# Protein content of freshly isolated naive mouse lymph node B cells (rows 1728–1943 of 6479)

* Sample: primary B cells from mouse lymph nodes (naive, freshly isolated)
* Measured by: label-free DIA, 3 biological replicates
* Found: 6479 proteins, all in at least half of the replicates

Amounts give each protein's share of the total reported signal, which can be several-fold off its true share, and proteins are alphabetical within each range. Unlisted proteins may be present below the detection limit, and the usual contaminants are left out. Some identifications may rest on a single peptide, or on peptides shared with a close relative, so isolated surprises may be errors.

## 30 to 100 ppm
* ATP-binding cassette sub-family D member 1 (Abcd1)
* Peroxisomal acyl-coenzyme A oxidase 3 (Acox3)
* ADP-dependent glucokinase (Adpgk)
* Arf-GAP with GTPase, ANK repeat and PH domain-containing protein 2 (Agap2)
* G5Aldo-keto reductase family 1, member B10 (aldose reductase) (Akr1b10)
* RAC-alpha serine/threonine-protein kinase (Akt1)
* Delta-1-pyrroline-5-carboxylate dehydrogenase, mitochondrial (Aldh4a1)
* Fructose-bisphosphate aldolase C (Aldoc)
* E9Ankyrin repeat and KH domain containing 1 (Ankhd1)
* Ankyrin repeat domain-containing protein 13A (Ankrd13a)
* Apoptotic protease-activating factor 1 (Apaf1)
* MICOS complex subunit Mic27 (Apool)
* Brefeldin A-inhibited guanine nucleotide-exchange protein 2 (Arfgef2)
* Rho GTPase-activating protein 15 (Arhgap15)
* Q8Rho GTPase activating protein 9 (Arhgap9)
* Argininosuccinate synthase (Ass1)
* E9ATPase family, AAA domain containing 2B (Atad2b)
* V-type proton ATPase 16 kDa proteolipid subunit c (Atp6v0c)
* V-type proton ATPase subunit H (Atp6v1h)
* Dual E2 ubiquitin-conjugating enzyme/E3 ubiquitin-protein ligase BIRC6 (Birc6)
* Tyrosine-protein kinase Blk (Blk)
* Ribosome biogenesis protein BOP1 (Bop1)
* Bromodomain-containing protein 2 (Brd2)
* Calcium-binding protein 39 (Cab39)
* Calmodulin-1 (Calm1/Calm2/Calm3)
* B-lymphocyte antigen CD19 (Cd19)
* Charged multivesicular body protein 1B1 (Chmp1b1)
* CDGSH iron-sulfur domain-containing protein 1 (Cisd1)
* CLIP-associating protein 2 (Clasp2)
* Chloride intracellular channel protein 4 (Clic4)
* COP9 signalosome complex subunit 3 (Cops3)
* Carnitine O-palmitoyltransferase 2, mitochondrial (Cpt2)
* Cold shock domain-containing protein E1 (Csde1)
* Casein kinase II subunit beta (Csnk2b)
* RNA polymerase-associated protein CTR9 homolog (Ctr9)
* Cytochrome b5 type B (Cyb5b)
* Cytohesin-1 (Cyth1)
* Lipoamide acyltransferase component of branched-chain alpha-keto acid dehydrogenase complex, mitochondrial (Dbt)
* Probable ATP-dependent RNA helicase DDX27 (Ddx27)
* DENN domain-containing protein 3 (Dennd3)
* DNA fragmentation factor subunit beta (Dffb)
* ATP-dependent RNA helicase DHX30 (Dhx30)
* DnaJ homolog subfamily B member 1 (Dnajb1)
* DnaJ homolog subfamily C member 2 (Dnajc2)
* Dipeptidyl peptidase 9 (Dpp9)
* Cytoplasmic dynein 1 intermediate chain 2 (Dync1i2)
* Eukaryotic translation initiation factor 4E (Eif4e)
* Eukaryotic translation initiation factor 4 gamma 3 (Eif4g3)
* Echinoderm microtubule-associated protein-like 3 (Eml3)
* Erbin (Erbin)
* Exosome complex component RRP45 (Exosc9)
* Peptidyl-prolyl cis-trans isomerase FKBP2 (Fkbp2)
* Peptidyl-prolyl cis-trans isomerase FKBP5 (Fkbp5)
* Forkhead box protein O1 (Foxo1)
* N-acetylgalactosamine kinase (Galk2)
* GTPase-activating protein and VPS9 domain-containing protein 1 (Gapvd1)
* Golgi-specific brefeldin A-resistance guanine nucleotide exchange factor 1 (Gbf1)
* Guanylate-binding protein 3 (Gbp3)
* Gamma-glutamylcyclotransferase (Ggct)
* GTPase IMAP family member 5 (Gimap5)
* Guanine nucleotide-binding protein G(i) subunit alpha-3 (Gnai3)
* Guanine nucleotide-binding protein G(s) subunit alpha isoforms short (Gnas)
* Guanine nucleotide-binding protein-like 3 (Gnl3)
* GRB2-related adapter protein (Grap)
* Gasdermin-D (Gsdmd)
* Glutathione S-transferase Mu 1 (Gstm1)
* General transcription factor IIF subunit 1 (Gtf2f1)
* General transcription factor IIF subunit 2 (Gtf2f2)
* HEAT repeat-containing protein 5B (Heatr5b)
* 3-hydroxyisobutyryl-CoA hydrolase, mitochondrial (Hibch)
* D3Heterogeneous nuclear ribonucleoprotein H3 (Hnrnph3)
* Histone PARylation factor 1 (Hpf1)
* Peroxisomal multifunctional enzyme type 2 (Hsd17b4)
* Heat shock 70 kDa protein 14 (Hspa14)
* Heat shock 70 kDa protein 4L (Hspa4l)
* Interferon-induced protein with tetratricopeptide repeats 3 (Ifit3)
* Chromatin-remodeling ATPase INO80 (Ino80)
* Phosphatidylinositide phosphatase SAC2 (Inpp5f)
* Integrator complex subunit 13 (IntS13)
* Integrator complex subunit 4 (Ints4)
* Integrator complex subunit 7 (Ints7)
* Importin-9 (Ipo9)
* Interferon regulatory factor 5 (Irf5)
* Inter alpha-trypsin inhibitor, heavy chain 4 (Itih4)
* Inosine triphosphate pyrophosphatase (Itpa)
* Importin subunit alpha-5 (Kpna1)
* Cytosol aminopeptidase (Lap3)
* La-related protein 7 (Larp7)
* Hormone-sensitive lipase (Lipe)
* Leucine-rich repeat and calponin homology domain-containing protein 1 (Lrch1)
* Protein LSM14 homolog A (Lsm14a)
* Acyl-protein thioesterase 1 (Lypla1)
* Microtubule-associated protein 1S (Map1s)
* Serine/threonine-protein kinase MARK2 (Mark2)
* Methyl-CpG-binding domain protein 2 (Mbd2)
* Mediator of DNA damage checkpoint protein 1 (Mdc1)
* Magnesium-dependent phosphatase 1 (Mdp1)
* Methionine aminopeptidase 2 (Metap2)
* E9Q2Mitotic deacetylase associated SANT domain protein (Mideas)
* Putative helicase MOV-10 (Mov10)
* NADH-ubiquinone oxidoreductase chain 5 (Mtnd5)
* Unconventional myosin-IXb (Myo9b)
* NEDD8-activating enzyme E1 regulatory subunit (Nae1)
* E9Neuroblastoma amplified sequence (Nbas)
* Neutral cholesterol ester hydrolase 1 (Nceh1)
* Nuclear receptor coactivator 5 (Ncoa5)
* Nuclear receptor corepressor 1 (Ncor1)
* NADH dehydrogenase [ubiquinone] 1 alpha subcomplex subunit 12 (Ndufa12)
* NADH dehydrogenase [ubiquinone] iron-sulfur protein 5 (Ndufs5)
* Negative elongation factor A (Nelfa)
* Omega-amidase NIT2 (Nit2)
* Nuclear protein localization protein 4 homolog (Nploc4)
* Nuclear receptor-binding protein (Nrbp1)
* Nuclear respiratory factor 1 (Nrf1)
* Cytosolic 5'-nucleotidase 3A (Nt5c3a)
* U8 snoRNA-decapping enzyme (Nudt16)
* Nucleoporin NUP188 (Nup188)
* Nuclear transport factor 2 (Nutf2)
* OCIA domain-containing protein 1 (Ociad1)
* Ig heavy chain V region AC38 205.12 (P06330)
* Platelet-activating factor acetylhydrolase IB subunit alpha2 (Pafah1b2)
* p21-activated protein kinase-interacting protein 1 (Pak1ip1)
* Bifunctional 3'-phosphoadenosine 5'-phosphosulfate synthase 1 (Papss1)
* 28 kDa heat- and acid-stable phosphoprotein (Pdap1)
* Programmed cell death protein 5 (Pdcd5)
* 2',5'-phosphodiesterase 12 (Pde12)
* PDZ and LIM domain protein 1 (Pdlim1)
* PDZ and LIM domain protein 2 (Pdlim2)
* 14 kDa phosphohistidine phosphatase (Phpt1)
* GPI-anchor transamidase component PIGS (Pigs)
* Phosphatidylinositol 3-kinase catalytic subunit type 3 (Pik3c3)
* Peptidyl-prolyl cis-trans isomerase NIMA-interacting 4 (Pin4)
* Phosphatidylinositol 5-phosphate 4-kinase type-2 beta (Pip4k2b)
* Plasminogen receptor (KT) (Plgrkt)
* Perilipin-3 (Plin3)
* DNA-directed RNA polymerase II subunit RPB7 (Polr2g)
* Q7Serine/threonine-protein phosphatase 2A 56 kDa regulatory subunit (Ppp2r5d)
* Serine/threonine-protein phosphatase 5 (Ppp5c)
* Ribose-phosphate pyrophosphokinase 2 (Prps2)
* Phosphoribosyl pyrophosphate synthase-associated protein 1 (Prpsap1)
* Protein PRRC1 (Prrc1)
* Prostaglandin reductase-3 (Ptgr3)
* Pyrroline-5-carboxylate reductase 2 (Pycr2)
* Queuosine 5'-phosphate N-glycosylase/hydrolase (QNG1)
* Ras-related protein Rab-35 (Rab35)
* Rab3 GTPase-activating protein catalytic subunit (Rab3gap1)
* Rab3 GTPase-activating protein non-catalytic subunit (Rab3gap2)
* mRNA export factor (Rae1)
* RNA-binding protein 26 (Rbm26)
* RNA-binding protein 28 (Rbm28)
* Q5MKIAA4015 protein (Rbm6)
* Replication factor C subunit 1 (Rfc1)
* Replication factor C subunit 2 (Rfc2)
* MHC class II regulatory factor RFX1 (Rfx1)
* DNA-binding protein Rfx5 (Rfx5)
* Regulator of G-protein signaling 14 (Rgs14)
* Ras and Rab interactor 3 (Rin3)
* U3 small nucleolar RNA-interacting protein 2 (Rrp9)
* Myotubularin-related protein 5 (Sbf1)
* Protein strawberry notch homolog 1 (Sbno1)
* Protein transport protein Sec16A (Sec16a)
* SEC23-interacting protein (Sec23ip)
* Protein transport protein Sec61 subunit gamma (Sec61g)
* Adapter Sh3bgrl (Sh3bgrl)
* NAD-dependent protein deacetylase sirtuin-7 (Sirt7)
* Mitochondrial carnitine/acylcarnitine carrier protein (Slc25a20)
* Choline transporter-like protein 2 (Slc44a2)
* E9Solute carrier family 4 (anion exchanger), member 1, adaptor protein (Slc4a1ap)
* Structural maintenance of chromosomes protein 5 (Smc5)
* Structural maintenance of chromosomes protein 6 (Smc6)
* Survival of motor neuron-related-splicing factor 30 (Smndc1)
* Q6Sp140 nuclear body protein (Sp140)
* S1 RNA-binding domain-containing protein 1 (Srbd1)
* Spermidine synthase (Srm)
* Translocon-associated protein subunit alpha (Ssr1)
* Tubulin-folding cofactor B (Tbcb)
* Transducin beta-like protein 3 (Tbl3)
* Very-long-chain enoyl-CoA reductase (Tecr)
* Testin (Tes)
* Protein THEM6 (Them6)
* Transmembrane 9 superfamily member 2 (Tm9sf2)
* Thioredoxin-related transmembrane protein 1 (Tmx1)
* Transportin-3 (Tnpo3)
* Target of EGR1 protein 1 (Toe1)
* Mitochondrial import receptor subunit TOM40 homolog (Tomm40)
* TP53-binding protein 1 (Tp53bp1)
* TRAF3-interacting JNK-activating modulator (Traf3ip3)
* E3 ubiquitin-protein ligase TRIM34A (Trim34a)
* Alpha-tocopherol transfer protein-like (Ttpal)
* Tubulin gamma-1 chain (Tubg1)
* NEDD8-activating enzyme E1 catalytic subunit (Uba3)
* Ubiquitin-protein ligase E3A (Ube3a)
* E3 UFM1-protein ligase 1 (Ufl1)
* Uridine 5'-monophosphate synthase (Umps)
* Regulator of nonsense transcripts 2 (Upf2)
* Ubiquitin carboxyl-terminal hydrolase 48 (Usp48)
* Small subunit processome component 20 homolog (Utp20)
* Vesicle-associated membrane protein-associated protein B (Vapb)
* Vacuolar protein sorting-associated protein 16 homolog (Vps16)
* Vacuolar protein-sorting-associated protein 25 (Vps25)
* Vacuolar protein sorting-associated protein 33A (Vps33a)
* Vacuolar protein sorting-associated protein 33B (Vps33b)
* VPS35 endosomal protein-sorting factor-like (Vps35l)
* Vacuolar protein-sorting-associated protein 36 (Vps36)
* Vam6/Vps39-like protein (Vps39)
* pre-mRNA 3' end processing protein WDR33 (Wdr33)
* Q3WD repeat domain 36 (Wdr36)
* WD repeat-containing protein 43 (Wdr43)
* Y-box-binding protein 3 (Ybx3)
* Zinc finger CCCH domain-containing protein 11A (Zc3h11a)
* Zinc finger CCCH domain-containing protein 14 (Zc3h14)
* Zinc finger CCCH domain-containing protein 18 (Zc3h18)
* Zinc finger CCHC domain-containing protein 8 (Zcchc8)
* Zinc finger protein 318 (Znf318)
* Zinc finger protein 706 (Znf706)
* Zinc finger ZZ-type and EF-hand domain-containing protein 1 (Zzef1)